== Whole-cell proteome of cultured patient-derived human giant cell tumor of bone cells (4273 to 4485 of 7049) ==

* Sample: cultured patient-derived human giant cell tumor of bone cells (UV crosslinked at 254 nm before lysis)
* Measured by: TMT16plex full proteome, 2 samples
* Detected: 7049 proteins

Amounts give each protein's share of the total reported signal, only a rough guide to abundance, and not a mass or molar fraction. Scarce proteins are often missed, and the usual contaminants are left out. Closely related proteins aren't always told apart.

rank	gene	protein	share (ppm)	found_in
4273	SPICE1	Spindle and centriole-associated protein 1	38	2/2
4274	XXYLT1	Xyloside xylosyltransferase 1	38	2/2
4275	FUT11	GDP-fucose protein O-fucosyltransferase 4	38	2/2
4276	SMARCD1	SWI/SNF-related matrix-associated actin-dependent regulator of chromatin subfamily D member 1	38	2/2
4277	ARSA	Arylsulfatase A	38	2/2
4278	SCFD2	Sec1 family domain-containing protein 2	38	2/2
4279	DNTTIP1	Deoxynucleotidyltransferase terminal-interacting protein 1	38	2/2
4280	IRF2	Interferon regulatory factor 2	38	2/2
4281	SMAD3	Mothers against decapentaplegic homolog 3	38	2/2
4282	MECP2	Methyl-CpG-binding protein 2	38	2/2
4283	PACSIN3	Protein kinase C and casein kinase substrate in neurons protein 3	38	2/2
4284	MRPL33	Large ribosomal subunit protein bL33m	38	2/2
4285	FYTTD1	UAP56-interacting factor	38	2/2
4286	G3V3Y1	15-oxoprostaglandin 13-reductase	38	2/2
4287	CIAO3	Cytosolic iron-sulfur assembly component 3	38	2/2
4288	MRPL18	Large ribosomal subunit protein uL18m	38	2/2
4289	CISD1	CDGSH iron-sulfur domain-containing protein 1	38	2/2
4290	SHTN1	Shootin-1	38	2/2
4291	MAN1A1	Mannosyl-oligosaccharide 1,2-alpha-mannosidase IA	38	2/2
4292	PRKAB2	5'-AMP-activated protein kinase subunit beta-2	38	2/2
4293	CHEK1	Serine/threonine-protein kinase Chk1	38	2/2
4294	NARS2	Asparaginyl-tRNA synthetase	38	2/2
4295	VMP1	Vacuole membrane protein 1	38	2/2
4296	RBM33	RNA-binding protein 33	38	2/2
4297	RASAL3	RAS protein activator like-3	38	2/2
4298	PIR	Pirin	38	2/2
4299	BET1	BET1 homolog	38	2/2
4300	VPS8	Vacuolar protein sorting-associated protein 8 homolog	38	2/2
4301	HMG20A	High mobility group protein 20A	37	2/2
4302	TAF4	Transcription initiation factor TFIID subunit 4	37	2/2
4303	PLIN2	Perilipin-2	37	2/2
4304	ARHGAP11A	Rho GTPase-activating protein 11A	37	2/2
4305	CADM1	Cell adhesion molecule 1	37	2/2
4306	BCR	Breakpoint cluster region protein	37	2/2
4307	FAM120B	Constitutive coactivator of peroxisome proliferator-activated receptor gamma	37	2/2
4308	PARP12	Protein mono-ADP-ribosyltransferase PARP12	37	2/2
4309	MED6	Mediator of RNA polymerase II transcription subunit 6	37	2/2
4310	NUDCD2	NudC domain-containing protein 2	37	2/2
4311	FBXO9	F-box only protein 9	37	2/2
4312	AJUBA	LIM domain-containing protein ajuba	37	2/2
4313	GDAP1	Ganglioside-induced differentiation-associated protein 1	37	2/2
4314	TOMM7	Mitochondrial import receptor subunit TOM7 homolog	37	1/2
4315	SAMD4A	Protein Smaug homolog 1	37	2/2
4316	KDM2A	Lysine-specific demethylase 2A	37	2/2
4317	MAPK7	Mitogen-activated protein kinase 7	37	2/2
4318	TMEM237	Transmembrane protein 237	37	2/2
4319	RFTN1	Raftlin	37	2/2
4320	COMMD4	COMM domain-containing protein 4	37	2/2
4321	COPS8	COP9 signalosome complex subunit 8	37	2/2
4322	KIF7	Kinesin-like protein KIF7	37	2/2
4323	BRD7	Bromodomain-containing protein 7	37	2/2
4324	APOBEC3C	DNA dC->dU-editing enzyme APOBEC-3C	37	2/2
4325	POLR1G	DNA-directed RNA polymerase I subunit RPA34	37	2/2
4326	GMFG	Glia maturation factor gamma	37	2/2
4327	H2AZ1	Histone H2A.Z	37	2/2
4328	CFAP36	Cilia- and flagella-associated protein 36	37	2/2
4329	PHF10	PHD finger protein 10	37	2/2
4330	CACTIN	Splicing factor Cactin	37	2/2
4331	FKBP7	Peptidyl-prolyl cis-trans isomerase FKBP7	37	2/2
4332	UFM1	Ubiquitin-fold modifier 1	37	2/2
4333	KIAA2013	Uncharacterized protein KIAA2013	37	2/2
4334	LATS1	Serine/threonine-protein kinase LATS1	37	2/2
4335	XPO6	Exportin-6	37	2/2
4336	RABEP2	Rab GTPase-binding effector protein 2	37	2/2
4337	ZNF532	Zinc finger protein 532	37	2/2
4338	DNAJC21	DnaJ homolog subfamily C member 21	37	2/2
4339	NAXE	NAD(P)H-hydrate epimerase	37	2/2
4340	YIPF5	Protein YIPF5	37	2/2
4341	OSBPL10	Oxysterol-binding protein-related protein 10	37	2/2
4342	DAXX	Death domain-associated protein 6	37	2/2
4343	ARL8B	ADP-ribosylation factor-like protein 8B	37	2/2
4344	PYCRL	Pyrroline-5-carboxylate reductase	37	2/2
4345	SPDL1	Protein Spindly	37	2/2
4346	FAM32A	Protein FAM32A	37	2/2
4347	C15orf38-AP3S2	Protein C15orf38-AP3S2	37	2/2
4348	PTRH2	Peptidyl-tRNA hydrolase 2, mitochondrial	37	2/2
4349	ZNF330	Zinc finger protein 330	37	2/2
4350	SLC44A1	Choline transporter-like protein 1	37	2/2
4351	ARF5	ADP-ribosylation factor 5	37	2/2
4352	SGCD	Delta-sarcoglycan	37	2/2
4353	PARVB	Beta-parvin	37	2/2
4354	ARL2BP	ADP-ribosylation factor-like protein 2-binding protein	37	2/2
4355	MGST3	Glutathione S-transferase 3, mitochondrial	36	2/2
4356	CEP83	Centrosomal protein of 83 kDa	36	1/2
4357	FAIM	Fas apoptotic inhibitory molecule 1	36	2/2
4358	PLEKHF2	Pleckstrin homology domain-containing family F member 2	36	2/2
4359	SPARC	SPARC	36	2/2
4360	PEX5	Peroxisomal targeting signal 1 receptor	36	2/2
4361	ZNF280C	Zinc finger protein 280C	36	2/2
4362	RABL3	Rab-like protein 3	36	2/2
4363	TANGO6	Transport and Golgi organization protein 6 homolog	36	2/2
4364	WIPF1	WAS/WASL-interacting protein family member 1	36	2/2
4365	IPO13	Importin-13	36	2/2
4366	POGK	Pogo transposable element with KRAB domain	36	2/2
4367	RIC1	Guanine nucleotide exchange factor subunit RIC1	36	2/2
4368	TCEAL3	Transcription elongation factor A protein-like 3	36	2/2
4369	SPCS1	Signal peptidase complex subunit 1	36	2/2
4370	SPAG7	Sperm-associated antigen 7	36	2/2
4371	TACC1	Transforming acidic coiled-coil-containing protein 1	36	2/2
4372	KYAT1	Cysteine conjugate-beta lyase cytoplasmic (Glutamine transaminase K, kyneurenine aminotransferase), isoform CRA_b	36	2/2
4373	PIGU	GPI-anchor transamidase component PIGU	36	2/2
4374	SMARCAL1	SWI/SNF-related matrix-associated actin-dependent regulator of chromatin subfamily A-like protein 1	36	2/2
4375	TAOK2	Serine/threonine-protein kinase TAO2	36	2/2
4376	PDCL	Phosducin-like protein	36	2/2
4377	EPN2	Epsin-2	36	2/2
4378	NGRN	Neugrin	36	2/2
4379	CTU2	Cytoplasmic tRNA 2-thiolation protein 2	36	2/2
4380	GNAI3	Guanine nucleotide-binding protein G(i) subunit alpha-3	36	2/2
4381	GTSE1	G2 and S phase-expressed protein 1	36	2/2
4382	STX16	Syntaxin-16	36	2/2
4383	WDSUB1	WD repeat, SAM and U-box domain-containing protein 1	36	2/2
4384	CSRP2	Cysteine and glycine-rich protein 2	36	2/2
4385	CASKIN2	Caskin-2	36	2/2
4386	NKIRAS2	NF-kappa-B inhibitor-interacting Ras-like protein 2	36	2/2
4387	ARRB2	Beta-arrestin-2	36	2/2
4388	RPAP2	Putative RNA polymerase II subunit B1 CTD phosphatase RPAP2	36	2/2
4389	C1orf52	UPF0690 protein C1orf52	35	2/2
4390	RPP30	Ribonuclease P protein subunit p30	35	2/2
4391	PPP4R3B	Serine/threonine-protein phosphatase 4 regulatory subunit 3B	35	2/2
4392	CYBC1	Cytochrome b-245 chaperone 1	35	2/2
4393	SPRYD7	SPRY domain-containing protein 7	35	2/2
4394	KBTBD4	Kelch repeat and BTB domain-containing protein 4	35	2/2
4395	PRR11	Proline-rich protein 11	35	2/2
4396	ZMYM3	Zinc finger MYM-type protein 3	35	2/2
4397	BOLA3	BolA-like protein 3	35	2/2
4398	ABL1	Tyrosine-protein kinase ABL1	35	2/2
4399	DCBLD1	Discoidin, CUB and LCCL domain-containing protein 1	35	2/2
4400	CCNH	Cyclin-H	35	2/2
4401	SEC14L2	SEC14-like 2 (S. cerevisiae), isoform CRA_c	35	2/2
4402	SREK1	Splicing regulatory glutamine/lysine-rich protein 1	35	2/2
4403	CEP85	Centrosomal protein of 85 kDa	35	2/2
4404	NAB2	NGFI-A-binding protein 2	35	2/2
4405	COMMD2	COMM domain-containing protein 2	35	2/2
4406	ST7	Suppressor of tumorigenicity 7 protein	35	2/2
4407	ARAP3	Arf-GAP with Rho-GAP domain, ANK repeat and PH domain-containing protein 3	35	2/2
4408	PRKD1	Serine/threonine-protein kinase D1	35	2/2
4409	JCAD	Junctional cadherin 5-associated protein	35	2/2
4410	MFF	Mitochondrial fission factor	35	2/2
4411	POLR3F	DNA-directed RNA polymerase III subunit RPC6	35	2/2
4412	MAP4K2	Mitogen-activated protein kinase kinase kinase kinase	35	2/2
4413	GABARAPL2	Gamma-aminobutyric acid receptor-associated protein-like 2	35	2/2
4414	LRRC7	Leucine-rich repeat-containing protein 7	35	2/2
4415	PHF8	Histone lysine demethylase PHF8	35	2/2
4416	NAA20	N-acetyltransferase 5 (ARD1 homolog, S. cerevisiae), isoform CRA_a	35	2/2
4417	NEK6	Serine/threonine-protein kinase Nek6	35	2/2
4418	KDM3A	Lysine-specific demethylase 3A	35	2/2
4419	RBM15B	Putative RNA-binding protein 15B	35	2/2
4420	TMEM30A	Cell cycle control protein 50A	35	2/2
4421	F8A1	40-kDa huntingtin-associated protein	35	2/2
4422	PYM1	Partner of Y14 and mago	35	2/2
4423	MIF	Macrophage migration inhibitory factor	35	2/2
4424	NUDT15	Nucleotide triphosphate diphosphatase NUDT15	35	2/2
4425	SRA1	Steroid receptor RNA activator 1	35	2/2
4426	MKLN1	Muskelin	35	2/2
4427	MPP1	55 kDa erythrocyte membrane protein	35	2/2
4428	MPG	DNA-3-methyladenine glycosylase	35	2/2
4429	AMOTL2	Angiomotin-like protein 2	35	2/2
4430	PRKAB1	5'-AMP-activated protein kinase subunit beta-1	35	2/2
4431	MB21D2	Nucleotidyltransferase MB21D2	35	2/2
4432	APIP	Methylthioribulose-1-phosphate dehydratase	35	2/2
4433	NME4	Nucleoside diphosphate kinase	35	2/2
4434	CCNK	Cyclin-K	35	2/2
4435	RBCK1	RanBP-type and C3HC4-type zinc finger-containing protein 1	35	2/2
4436	RNASEL	2-5A-dependent ribonuclease	35	2/2
4437	SMCR8	Guanine nucleotide exchange protein SMCR8	35	2/2
4438	GOLGA7	Golgin subfamily A member 7	35	2/2
4439	NKTR	NK-tumor recognition protein	35	2/2
4440	DOCK6	Dedicator of cytokinesis protein 6	35	2/2
4441	PRAF2	PRA1 family protein 2	34	2/2
4442	CISD3	CDGSH iron-sulfur domain-containing protein 3, mitochondrial	34	2/2
4443	RIPK2	Receptor-interacting serine/threonine-protein kinase 2	34	2/2
4444	TTF2	Transcription termination factor 2	34	2/2
4445	MRPL10	Large ribosomal subunit protein uL10m	34	2/2
4446	LENG9	Leukocyte receptor cluster member 9	34	2/2
4447	NOM1	Nucleolar MIF4G domain-containing protein 1	34	2/2
4448	ACTG1	Actin, cytoplasmic 2	34	2/2
4449	WDR89	WD repeat-containing protein 89	34	2/2
4450	ADAT1	tRNA-specific adenosine deaminase 1	34	2/2
4451	NFATC1	Nuclear factor of activated T-cells, cytoplasmic 1	34	2/2
4452	RPS10	Small ribosomal subunit protein eS10	34	2/2
4453	DAB2IP	Disabled homolog 2-interacting protein	34	2/2
4454	SZRD1	SUZ RNA-binding domain-containing	34	2/2
4455	PLCD3	1-phosphatidylinositol 4,5-bisphosphate phosphodiesterase delta-3	34	2/2
4456	GK	Glycerol kinase	34	2/2
4457	MSI2	RNA-binding protein Musashi homolog 2	34	2/2
4458	TEFM	Transcription elongation factor, mitochondrial	34	2/2
4459	INPP5K	Inositol polyphosphate 5-phosphatase K	34	2/2
4460	GTPBP6	Putative GTP-binding protein 6	34	2/2
4461	STX17	Syntaxin-17	34	2/2
4462	SUZ12	Polycomb protein SUZ12	34	2/2
4463	CTSC	Dipeptidyl peptidase 1	34	2/2
4464	UEVLD	Ubiquitin-conjugating enzyme E2 variant 3	34	2/2
4465	TPST1	Protein-tyrosine sulfotransferase 1	34	2/2
4466	TTC17	Tetratricopeptide repeat protein 17	34	2/2
4467	PRPS2	Ribose-phosphate pyrophosphokinase 2	34	2/2
4468	MEX3D	RNA-binding protein MEX3D	34	2/2
4469	PYROXD1	Pyridine nucleotide-disulfide oxidoreductase domain-containing protein 1	34	2/2
4470	CCDC58	Coiled-coil domain-containing protein 58	34	2/2
4471	UBN1	Ubinuclein-1	34	2/2
4472	FOXP1	Forkhead box protein P1	34	2/2
4473	MTCH1	Mitochondrial carrier homolog 1	34	2/2
4474	RALGAPB	Ral GTPase-activating protein subunit beta	34	2/2
4475	MIB1	E3 ubiquitin-protein ligase MIB1	34	2/2
4476	CAPN5	Calpain-5	34	2/2
4477	FOXA2	Hepatocyte nuclear factor 3-beta	34	2/2
4478	IGSF8	Immunoglobulin superfamily member 8	34	2/2
4479	IFT27	Intraflagellar transport protein 27 homolog	34	2/2
4480	CNOT11	CCR4-NOT transcription complex subunit 11	34	2/2
4481	MTO1	5-taurinomethyluridine-[tRNA] synthase subunit MTO1, mitochondrial	34	2/2
4482	RAP2B	Ras-related protein Rap-2b	34	2/2
4483	ZGPAT	Zinc finger CCCH-type with G patch domain-containing protein	34	2/2
4484	CAMK1	Calcium/calmodulin-dependent protein kinase type 1	33	2/2
4485	DMAC2L	ATP synthase subunit s, mitochondrial	33	2/2